Title: Akr1b7 (Aldo-keto reductase family 1 member B7), Mus musculus

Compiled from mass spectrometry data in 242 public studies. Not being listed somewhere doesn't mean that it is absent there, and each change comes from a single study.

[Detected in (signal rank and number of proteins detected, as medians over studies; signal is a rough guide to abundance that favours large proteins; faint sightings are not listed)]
sperm — no. 9 of 4200 (3 studies, 1 to 100)
prostate — no. 46 of 3100 (2 studies, 15 to 78)
muscle-tendon junction — no. 230 of 3400 (1 study)
tear fluid — no. 160 of 1300 (2 studies, 140 to 170)
intestine — no. 430 of 4500 (3 studies, 270 to 1100)
splenic red pulp macrophages — no. 550 of 6400 (1 study)
jejunum — no. 560 of 5400 (3 studies, 320 to 700)
tendon — no. 480 of 3600 (1 study)
cancer-associated fibroblasts — no. 600 of 5500 (1 study)
tibialis anterior muscle — no. 430 of 2300 (2 studies, 330 to 530)
microglia — no. 740 of 6100 (6 studies, 510 to 1400)
cornea — no. 310 of 1000 (2 studies, 290 to 340)
small intestine — no. 800 of 6000 (2 studies, 330 to 1300)
muscle — no. 640 of 3500 (1 study)
blastocyst — no. 830 of 5200 (2 studies, 430 to 1200)
kidney glomerulus — no. 1100 of 8800 (1 study)
cornea (Mus musculus with Homo sapiens) — no. 340 of 830 (1 study)
gastrocnemius muscle — no. 710 of 3400 (3 studies, 370 to 800)
epididymal white adipose tissue — no. 850 of 4600 (4 studies, 9 to 2500)
calvarial osteoblasts — no. 880 of 4800 (1 study)
Th2 cells — no. 1100 of 7100 (1 study)
brown adipose tissue — no. 1000 of 6000 (5 studies, 790 to 2000)
skeletal muscle — no. 800 of 3200 (6 studies, 260 to 4600)
glomeruli — no. 1400 of 9700 (1 study)
bone marrow-derived macrophages — no. 1200 of 6300 (4 studies, 580 to 1800)
adipose tissue — no. 1200 of 6500 (1 study)
heart — no. 930 of 3700 (15 studies, middle half 730 to 1200)
lung adenocarcinoma cells — no. 1100 of 5500 (1 study)
astrocytes — no. 1200 of 6200 (1 study)
soleus muscle — no. 1200 of 4900 (4 studies, 330 to 1300)
left ventricle — no. 1100 of 3900 (2 studies, 600 to 1600)
ventral tegmental area — no. 990 of 3200 (1 study)
NSC-34 cells — no. 1400 of 6300 (1 study)
NCU10K cells — no. 1100 of 3600 (1 study)
visceral adipose tissue — no. 1500 of 6300 (2 studies, 1400 to 1700)
bone marrow — no. 1500 of 6200 (1 study)
macrophages — no. 1400 of 5500 (2 studies, 1400 to 1500)
subcutaneous adipose tissue — no. 1500 of 6200 (2 studies, 1000 to 2000)
IMG microglial cells — no. 1800 of 8100 (1 study)
tenocytes — no. 1500 of 6200 (1 study)
ovary — no. 1700 of 6900 (2 studies, 550 to 2800)
fetal liver HSPCs — no. 1200 of 3800 (1 study)
pancreatic cancer organoids — no. 1500 of 5100 (1 study)
colon — no. 1400 of 4400 (6 studies, 630 to 2400)
late 2-cell embryo — no. 1500 of 5200 (2 studies, 1200 to 1900)
late 1-cell embryo — no. 1600 of 5200 (2 studies, 1100 to 2000)
spinal cord macrophages — no. 2000 of 8400 (1 study)
pancreatic ductal adenocarcinoma xenograft (Homo sapiens with Mus musculus) — no. 1100 of 2800 (1 study)
Neuro-2a cells — no. 1500 of 4400 (2 studies, 1300 to 1600)
cardiac outflow tract — no. 1800 of 6200 (1 study)
glomerulus — no. 1500 of 4200 (5 studies, 740 to 2900)
kidney — no. 1700 of 5200 (19 studies, middle half 1200 to 2000)
AML12 cells — no. 1400 of 3700 (1 study)
submandibular gland — no. 1500 of 3900 (1 study)
primary myoblasts — no. 1900 of 6000 (1 study)
heart left ventricle — no. 1400 of 3500 (2 studies, 1400 to 1500)
intestinal organoids — no. 1800 of 5300 (2 studies, 1200 to 2400)
colon (Mus musculus with Citrobacter rodentium) — no. 1700 of 4700 (1 study)
Paneth cells — no. 1700 of 4600 (1 study)
kidney (Mus musculus with Mouse kidney parvovirus) — no. 1200 of 2100 (1 study)
Paneth cells (Mus musculus with Salmonella enterica) — no. 1700 of 4600 (1 study)
granulosa cells — no. 1500 of 3200 (1 study)
MII oocytes — no. 1900 of 5200 (2 studies, 830 to 2900)
spleen — no. 2100 of 6600 (9 studies, middle half 1100 to 2500)
liver — no. 1900 of 5300 (31 studies, middle half 930 to 3000)
mesangial cells — no. 1600 of 3500 (1 study)
peritoneal macrophages — no. 2200 of 6800 (1 study)
Hepa 1-6 cells — no. 2100 of 6100 (2 studies, 530 to 3700)
liver endothelial cells — no. 1700 of 4100 (1 study)
lung — no. 2100 of 6100 (8 studies, middle half 1300 to 2600)
γδT17 cells — no. 2100 of 6100 (1 study)
brain — no. 2200 of 6000 (12 studies, middle half 1900 to 2700)
oocytes — no. 1200 of 2000 (1 study)
subcutaneous white adipose tissue — no. 2200 of 5900 (2 studies, 1100 to 3200)
ileum — no. 2200 of 6100 (1 study)
testis — no. 2800 of 8900 (2 studies, 880 to 4600)
osteoclasts — no. 1700 of 3400 (1 study)
cecum — no. 1900 of 4200 (1 study)
spinal cord — no. 2300 of 5400 (2 studies, 1100 to 3500)
immortalized bone marrow-derived macrophages — no. 2100 of 4400 (1 study)
small intestine epithelium — no. 2100 of 4200 (2 studies, 1700 to 2500)
cerebral cortex — no. 2600 of 6500 (4 studies, 2200 to 3200)
cortical GFP-negative cells — no. 2200 of 4700 (1 study)
mixed forebrain culture — no. 1900 of 3300 (1 study)
aorta — no. 2100 of 4000 (2 studies)
hippocampus — no. 2200 of 4400 (8 studies, middle half 1700 to 2800)
sublingual gland — no. 2100 of 3900 (1 study)
brain endothelial cells — no. 2900 of 7200 (1 study)
thymus — no. 2700 of 5700 (2 studies, 1700 to 3600)
large intestine — no. 3000 of 7300 (1 study)
natural killer cells — no. 2500 of 4600 (1 study)
kidney tubules — no. 2900 of 6100 (2 studies, 2800 to 2900)
hippocampal CA pyramidal cell layer — no. 2300 of 3800 (1 study)
Y1 cells — no. 2200 of 3400 (1 study)
pancreatic islets — no. 3200 of 7200 (2 studies, 2400 to 4100)
full-grown oocytes — no. 2300 of 3400 (1 study)
cerebellum — no. 3200 of 6400 (2 studies, 2500 to 4000)
dorsal root ganglion — no. 3500 of 7600 (2 studies)
small cell lung cancer cells — no. 3100 of 5700 (1 study)
calvaria — no. 2700 of 4600 (1 study)
neural retina — no. 3300 of 6200 (2 studies, 3200 to 3300)
striatum — no. 3800 of 8300 (2 studies, 3100 to 4500)
forearm bone — no. 3300 of 6400 (1 study)
NIH-3T3 cells — no. 3300 of 6200 (2 studies, 2300 to 4300)
spermatogonia — no. 3600 of 7300 (1 study)
distal colon — no. 3400 of 6000 (1 study)
LLC cells — no. 3200 of 5500 (1 study)
CD8+ T cells — no. 3700 of 7300 (2 studies, 3600 to 3900)
pelvis — no. 3500 of 6100 (1 study)
femur — no. 3600 of 6200 (1 study)
E0771 cells — no. 3600 of 6000 (1 study)
lung tumor — no. 3500 of 5500 (1 study)
B16 cells — no. 3500 of 5600 (1 study)
immortalized macrophages — no. 3400 of 4900 (1 study)
proximal colon — no. 3700 of 5900 (1 study)
retina — no. 3900 of 6100 (2 studies, 2900 to 4900)
stomach — no. 4300 of 7400 (2 studies, 3400 to 5200)
Th17 cells — no. 4000 of 6000 (1 study)
diaphragm — no. 4100 of 6100 (1 study)
colon epithelial cells — no. 4400 of 6800 (1 study)
gonadal adipose tissue — no. 4400 of 6400 (1 study)
spermatocytes — no. 4600 of 7000 (1 study)
T cells — no. 5000 of 7400 (1 study)

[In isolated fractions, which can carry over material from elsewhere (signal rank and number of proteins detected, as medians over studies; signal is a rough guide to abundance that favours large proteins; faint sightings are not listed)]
bone marrow neutrophils, neutrophil extracellular traps (Mus musculus with SFTS virus) — no. 300 of 4200 (1 study)
adipocytes, extracellular vesicles — no. 210 of 1800 (1 study)
kidney, nuclear extract — no. 770 of 7200 (1 study)
cultured cancer cell lines, extracellular vesicles — no. 350 of 1400 (1 study)
heart, mitochondria — no. 500 of 1700 (1 study)
cancer-associated fibroblasts, culture medium — no. 830 of 3400 (1 study)
lung, nuclear extract — no. 1600 of 7400 (1 study)
bone marrow, membranes — no. 2000 of 8900 (1 study)

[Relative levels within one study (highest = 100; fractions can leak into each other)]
mesangial cells 100, podocytes 38, glomerular endothelial cells 14
lung 100, thymus 69, spleen 64, kidney 38
blastocyst 100, 4-cell embryo 64, morula 61, late 1-cell embryo 50, down to MII oocytes 25
muscle-tendon junction 100, skeletal muscle 93, tendon 40
kidney 100, liver 89, brain 27
small intestine 100, heart 98, skeletal muscle 93, spleen 72, down to gonadal adipose tissue 12

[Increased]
CPT1 inhibitor vs none, both under mTOR inhibitor for 5 days — single pre-implantation mouse embryos — 1.7× (n=4)
CYLD-deficient vs wild-type, day 3 of reprogramming — mouse embryonic fibroblasts and early iPSC colonies during reprogramming with Yamanaka factors — 1.8× (n=3)
Lsd1 knockout vs wild type — mouse CCE embryonic stem cells — 1.7× (n=4)
8 weeks high-fat diet vs 8 weeks regular chow — epididymal visceral white adipose tissue of mice — 11× (n=5)
4 weeks high-fat diet then 4 weeks chow vs 8 weeks regular chow — epididymal visceral white adipose tissue of mice — 13× (n=5)
Elp3 knockout vs control, both with 50 nM rapamycin — mouse EPP2 pancreatic cancer cells with doxycycline-induced Cas9 — 1.5× (n=5)
Becn1 knockout vs wild type, E16.5 — sorted Lin-Sca1+c-Kit+ hematopoietic stem and progenitor cells from E16.5 fetal liver of mice — 6.7× (n=3)
differentiated enterocyte-like state (Wnt inhibition with IWP-2) vs crypt-like state (Wnt stimulation with CHIR99021) — mini-gut organoids grown from mouse Lgr5+ intestinal stem cells in Matrigel — 4.9× (n=3)
differentiated (Wnt inhibition, IWP-2) vs crypt-like (Wnt stimulation, CHIR99021) — mini-gut organoids grown in Matrigel from mouse Lgr5+ intestinal stem cells — 4.9× (n=3)
late 1-cell embryo vs MII oocyte — mouse oocytes and preimplantation embryos — 1.8× (n=3)
AML1-ETO-driven vs MLL-AF9-driven leukemia — leukemia stem cell-enriched GFP+Kit+ bone marrow cells from mice transplanted with LSK cells transduced with an oncogene — 2.2× (n=4)
SEKI melanoma xenograft cachexia vs tumour-free controls, females — liver of BALB/c nude mice — 1.4× (n=2)
SEKI melanoma xenograft cachexia vs tumour-free controls, males — liver of BALB/c nude mice — 1.4× (n=2)
CCl4 vs olive oil control — liver of male C57BL/6 mice — 1.5× (n=3)
hepatocyte Tsc1 knockout with RagA GTP vs wild type — livers of adult female mice after 24 h fasting — 2.6× (n=4)
liver-specific Lonp1 knockout vs wild type — liver of mice — 13× (n=3)
hepatocyte-specific Atg7 knockout vs control — cytoplasmic fraction of livers from 3-month-old C57BL/6 mice — 15×
hepatocyte Atg7 knockout with p62 S351A vs control — cytoplasmic fraction of livers from 3-month-old C57BL/6 mice — 5.2×
HCC recurrence vs no recurrence — distant normal liver tissue of mice with hepatocellular carcinoma — 2.3× (n=7)
Neisseria OMVs (50 µg/mL, 24 h) vs PBS — mouse macrophages in culture — 1.8× (n=3)
day 21 vs day 7 of osteogenic differentiation — matrix vesicles isolated from extracellular matrix of MC3T3-E1 mouse osteoblast cultures — 1.7× (n=3)
Mettl9 knockout vs wild type — neural stem cells differentiated in culture from mouse E14 embryonic stem cells — 2.3× (n=3)
old (20 months) vs young (3 months) — right ventricle of male C57BL/6J mice — 1.6× (n=5)
14-week-old vs 4-week-old females — sciatic nerve of C57BL/6J mice — 1.6× (n=3)
dietary restriction vs ad libitum feeding — small intestinal crypts of young mice — 2.1× (n=4)
4 weeks vs 1 week of age — spleen of C57BL/6J mice — quantified only in 4 weeks (n=10)
8 weeks vs 4 weeks of age — spleen of C57BL/6J mice — 1.9× (n=10)
hypoxia vs normoxia, wild type — murine T cells — 1.5× (n=4)
Mov10l1 conditional knockout vs littermate control — testes of adult mice — 3.3× (n=5)

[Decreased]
obese vs lean mice, ultracentrifugation-isolated AdEVs — adipocyte-derived extracellular vesicles from epididymal white adipose tissue of male C57BL/6J mice, isolated by ultracentrifugation — 5.4× (n=4)
late G1 (high phospho-Rb) vs G0/early G1 (low phospho-Rb) — activated OT-1 CD8 T cells expanded in culture from mouse lymph nodes, fixed and sorted by cell cycle phase — 1.5× (n=3)
oxaliplatin (50 uM, 48 h) vs vehicle — cultured dorsal root ganglion explants of adult wild-type mice — 2.1× (n=4)
oxaliplatin (25 uM, 48 h) vs vehicle — cultured dorsal root ganglion explants of adult wild-type mice — 1.5× (n=4)
day 3 vs day 0 of reprogramming, wild-type — mouse embryonic fibroblasts and early iPSC colonies during reprogramming with Yamanaka factors — 3.7× (n=3)
day 3 vs day 0 of reprogramming, CYLD-deficient — mouse embryonic fibroblasts and early iPSC colonies during reprogramming with Yamanaka factors — 1.5× (n=3)
wild-type LSD1 rescue vs Lsd1 knockout — mouse CCE embryonic stem cells — 1.5× (n=4)
catalytic-mutant LSD1 (A540E/K662A) rescue vs Lsd1 knockout — mouse CCE embryonic stem cells — 1.6× (n=4)
Pam3CSK4 priming then transfected Kdo2-lipid A vs untreated — immortalized bone-marrow-derived macrophages from mice — 1.8× (n=3)
wild-type Citrobacter rodentium infection vs uninfected — intestinal epithelial cells isolated from the colon of mice — 2.4× (n=2)
4 weeks vs 1 week of age — kidney of C57BL/6J mice — 2× (n=10)
4 weeks vs 1 week of age — liver of C57BL/6J mice — 20× (n=10)
p62 T352A knock-in vs p62 wild type, both with hepatocyte Atg7 knockout — cytoplasmic fraction of livers from 3-month-old C57BL/6 mice — 7.2×
APP NL-G-F knock-in vs wild type, 12 months old — CD11b-positive microglia isolated from cerebrum of mice — 1.5× (n=3)
Pkp2 conditional knockout vs control — right ventricle of mice — 1.4× (n=5)
corneal abrasion (18 h) vs basal, in Pax6+/- mutant mice — tears of adult female mice — 2.2× (n=5)
corneal abrasion (18 h) vs basal, in Pax6+/- mutant mice — tears of adult male mice — 2.3× (n=5)

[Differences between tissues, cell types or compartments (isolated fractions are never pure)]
GFP-positive interneurons vs GFP-negative cells, both sham — Mus musculus — 3.3× lower (n=6)
kidney vs brain — Mus musculus — 3.6× higher (n=2)
kidney vs liver, ZT4 — Mus musculus nuclear extract — 5.5× higher (n=3)
kidney vs liver, ZT7 — Mus musculus nuclear extract — 4.5× higher (n=3)
kidney vs liver, ZT10 — Mus musculus nuclear extract — 12× higher (n=3)
Lgr5-high cells vs Lgr5-low cells — Mus musculus — 4.4× lower (n=12)
liver vs brain — Mus musculus — 3.2× higher (n=2)
lung vs kidney — Mus musculus — 2.3× higher (n=3)
lung vs liver, ZT7 — Mus musculus nuclear extract — 2.7× higher (n=3)
lung vs liver, ZT10 — Mus musculus nuclear extract — 2.4× higher (n=3)
mesangial cells vs endothelial cells — Mus musculus — 7.3× higher (n=5)
tendon vs central muscle — soleus muscle of mice, dissected into parts — 2.3× lower (n=4)
tendon vs muscle-tendon junction — soleus muscle of mice, dissected into parts — 2.4× lower (n=4)